**RPS9B, Small ribosomal subunit protein uS4, Candida albicans [A0A1D8PGY8]**

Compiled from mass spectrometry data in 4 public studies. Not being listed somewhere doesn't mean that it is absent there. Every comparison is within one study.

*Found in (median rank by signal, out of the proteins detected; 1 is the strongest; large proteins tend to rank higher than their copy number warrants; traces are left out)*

- cultured cells — no. 72 of 3600 (3 studies, 8 to 73)
- bone marrow-derived macrophages (Mus musculus with Candida albicans) — no. 260 of 9300 (1 study)

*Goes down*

- YNB-NAG vs YNB minimal medium [Candida albicans SC5314 cells]: 1.6-fold (n=4)
- Lee medium vs YNB minimal medium [Candida albicans SC5314 cells]: 2.7-fold (n=4)
- 15 min copper stress vs before copper, wild type [Candida albicans cells]: 1.5-fold (n=3)